Cd59a – CD59A glycoprotein in Mus musculus

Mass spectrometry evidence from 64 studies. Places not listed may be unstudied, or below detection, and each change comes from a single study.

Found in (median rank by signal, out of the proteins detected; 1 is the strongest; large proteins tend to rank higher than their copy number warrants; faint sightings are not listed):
• urine | #94 of 420 (3 studies, 41 to 120)
• gonadal white adipocytes | #610 of 7600 (1 study)
• kidney glomerulus | #1000 of 8800 (1 study)
• sciatic nerve | #1200 of 6700 (4 studies, 770 to 2600)
• subcutaneous adipose tissue | #1400 of 8700 (1 study)
• saliva | #710 of 2200 (1 study)
• glomeruli | #1700 of 9700 (1 study)
• glomerulus | #1200 of 5300 (2 studies, 410 to 2100)
• visceral adipose tissue | #1700 of 8700 (1 study)
• dorsal root ganglion | #1700 of 7900 (3 studies, 1500 to 2100)
• brown adipose tissue | #1500 of 6000 (3 studies, 1400 to 1800)
• cerebrospinal fluid | #850 of 1800 (3 studies, 270 to 1300)
• right ventricle | #1400 of 4900 (3 studies, 1400 to 3300)
• superior mesenteric artery | #1100 of 2400 (1 study)
• thoracic aorta | #2100 of 7900 (1 study)
• podocytes | #1800 of 5500 (2 studies, 700 to 2900)
• heart | #1600 of 4200 (9 studies, middle half 1500 to 2600)
• brain endothelial cells | #1900 of 4900 (2 studies, 1700 to 2100)
• sperm | #2000 of 3800 (2 studies, 1300 to 2600)
• microglia | #2700 of 6400 (2 studies, 2200 to 3300)
• small intestine | #3000 of 6900 (1 study)
• mast cells | #3000 of 6600 (1 study)
• diaphragm | #3000 of 6100 (1 study)
• intestine | #3600 of 7800 (2 studies, 2900 to 4200)
• left ventricle | #3100 of 4900 (3 studies, 1500 to 3300)
• left atrium | #3300 of 5500 (1 study)
• right atrium | #3400 of 5500 (1 study)
• liver sinusoidal endothelial cells | #3700 of 6500 (1 study)
• brain | #3900 of 6700 (5 studies, 1800 to 4900)
• colon | #4600 of 8800 (1 study)
• striatum | #4200 of 7200 (2 studies, 3100 to 5400)
• kidney | #4700 of 8100 (2 studies, 3600 to 5700)
• liver | #4900 of 8600 (3 studies, 2500 to 6000)
• stomach | #4900 of 8000 (2 studies, 4500 to 5200)
• testis | #5000 of 8400 (1 study)

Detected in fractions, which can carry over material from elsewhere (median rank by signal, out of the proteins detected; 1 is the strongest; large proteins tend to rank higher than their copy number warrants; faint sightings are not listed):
• gonadal white adipocytes, culture medium | #1000 of 6900 (1 study)

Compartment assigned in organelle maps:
• plasma membrane | E14TG2a cells

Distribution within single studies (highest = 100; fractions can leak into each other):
• podocytes 100
• sciatic nerve 100, dorsal root ganglion 46, dorsal spinal cord 46

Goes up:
• adipocyte-derived extracellular vesicles from epididymal white adipose tissue of male C57BL/6J mice, isolated by ultracentrifugation | obese vs lean mice, ultracentrifugation-isolated AdEVs | 2.2x (n=4)
• membrane fraction of bone marrow cells from INR leukemic mice co-cultured with bone marrow endothelial cells | Compound 27 Elovl1 inhibitor (7 days) vs vehicle | 2.3x (n=3)
• brain of C57BL/6J mice | 4 weeks vs 1 week of age | quantified only in 4 weeks (n=9)
• inguinal white adipose tissue of adult male C57BL/6J mice | high-fat diet-induced obesity vs chow-fed control | 2.4x (n=5)
• kidney of C57BL/6J mice | 4 weeks vs 1 week of age | 1.7x (n=10)
• pancreatic islets of female mice | beta-cell Vps41 knockout vs floxed control | 2.3x (n=3)
• sciatic nerve of C57BL/6J mice | 14-week-old vs 4-week-old females | 2.5x (n=3)
• subcutaneous white adipose tissue of adult male C57BL/6 mice | high-fat diet vs control diet | 2.5x (n=6)

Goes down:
• decellularized extracellular matrix of colon from mice | DSS colitis day 10 vs healthy | 2.6x (n=5)
• duodenum of adult MCPT5Cre x ST2f/f mast cell ST2 conditional knockout mice | Hpb infection (day 14) vs naive, in mast cell ST2 cKO mice | 2.1x (n=4)
• medium conditioned for 24 h by gonadal white adipose tissue adipocytes from high-fat-diet-fed mice | medium from Atg7 knockout adipocytes vs medium from wild type adipocytes, both on high-fat diet | 5.6x (n=4)
• isolated glomeruli of mice | anti-THSD7A IgG vs control IgG, in wild-type mice | 1.7x (n=7)
• cultured primary mouse mast cells | IgE and IL-33 vs untreated | 1.7x (n=4)
• cultured primary mouse mast cells | IL-4 and IL-33 vs untreated | 2x (n=4)
• cultured primary mouse mast cells | IgE, IL-4 and IL-33 vs untreated | 1.9x (n=4)
• sciatic nerve of 4-week-old male mice | spared nerve injury vs sham surgery, 14 days after | 1.7x (n=6)
• spleen of C57BL/6J mice | 4 weeks vs 1 week of age | 1.8x (n=10)
• superior mesenteric artery of 14-week-old mice | smooth muscle-specific LRP1 knockout vs wild type | quantified only in wild type (n=4)
• urine of mice | 2 weeks of hormone pellet vs before treatment | 2.3x (n=8)
• urine of mice | 4 weeks of hormone pellet vs before treatment | 3x (n=8)

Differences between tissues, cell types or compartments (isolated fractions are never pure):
• Mus musculus | isolated brain endothelial cells vs full brain tissue | 6.4x higher (n=4)
• Mus musculus | podocytes vs endothelial cells | 5x higher (n=5)